Title: act-5 (Actin) in Caenorhabditis elegans [O45815]

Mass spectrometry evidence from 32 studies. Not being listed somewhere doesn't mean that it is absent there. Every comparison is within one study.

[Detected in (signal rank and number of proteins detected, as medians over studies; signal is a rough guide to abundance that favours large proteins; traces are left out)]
• intestine [#10 of 2100 (1 study)]
• whole body (Caenorhabditis elegans with Salmonella enterica) [#6 of 320 (1 study)]
• L4 larva [#67 of 1700 (1 study)]
• whole organism [#100 of 3800 (7 studies, 2 to 320)]
• young adult [#100 of 3000 (4 studies, 17 to 140)]
• whole animal [#140 of 4300 (5 studies, 74 to 150)]
• whole body [#96 of 1500 (8 studies, middle half 72 to 120)]
• whole worm [#94 of 1400 (1 study)]
• adult worm [#120 of 2100 (1 study)]
• larva [#160 of 3300 (1 study)]
• dauer larva [#200 of 3100 (1 study)]
• gonad [#860 of 2700 (1 study)]

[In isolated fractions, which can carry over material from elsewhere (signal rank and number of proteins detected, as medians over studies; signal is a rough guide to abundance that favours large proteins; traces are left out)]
• whole animal, insoluble fraction [#98 of 3900 (1 study)]
• whole-animal lysate, insoluble fraction [#91 of 2700 (1 study)]
• whole-animal lysate, soluble fraction [#130 of 4000 (1 study)]
• whole animal, polysomes [#190 of 2900 (1 study)]
• larva, soluble fraction [#110 of 790 (1 study)]

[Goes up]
• single whole aged Caenorhabditis elegans worms | mobility class C vs mobility class A | 1.5× (n=10)
• single whole aged Caenorhabditis elegans worms | mobility class C vs mobility class B | 1.6× (n=10)
• whole daf-2(e1370) mutant Caenorhabditis elegans larvae | L3 larvae (exiting dauer) vs dauer larvae | 1.8× (n=3)

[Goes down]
• single whole adult Caenorhabditis elegans worms | adult day 10 vs adult day 5 | 1.7× (n=10)
• polysome fraction of Caenorhabditis elegans | GCN1 mutant vs wild type, young | 1.7× (n=3)

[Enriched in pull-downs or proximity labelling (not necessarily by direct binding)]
• TurboID proximity-labelling pull-downs from adult Caenorhabditis elegans | TurboID::PRG-1 pull-down vs TurboID::PIE-1 3'UTR control | 2.9× (n=3)

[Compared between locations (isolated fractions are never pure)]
• Caenorhabditis elegans | gonad vs intestine, single-worm tissue | 44× lower (n=6)
• Caenorhabditis elegans | gonad vs intestine, tissue pooled from five worms | 78× lower (n=4)
• Caenorhabditis elegans | gonad vs intestine | 100× lower (n=3)

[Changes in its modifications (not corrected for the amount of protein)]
• K285 ubiquitination (diGly remnant on lysine) (Q95ZL1): whole day-5 adult Caenorhabditis elegans worms | rpn-6 RNAi vs empty-vector RNAi | 1.7× higher (n=3)